## crygm7 Crystallin, gamma M7 in Danio rerio [Q5XTN3]

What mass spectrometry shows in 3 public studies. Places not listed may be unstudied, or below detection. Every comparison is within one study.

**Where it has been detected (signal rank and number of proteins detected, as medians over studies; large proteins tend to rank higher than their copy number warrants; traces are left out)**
- eye | no. 26 of 1700 (2 studies, 22 to 31)

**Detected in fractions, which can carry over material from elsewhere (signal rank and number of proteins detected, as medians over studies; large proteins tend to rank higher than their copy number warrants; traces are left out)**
- lens, cortex | no. 10 of 1600 (1 study)
- lens, nucleus | no. 10 of 1500 (1 study)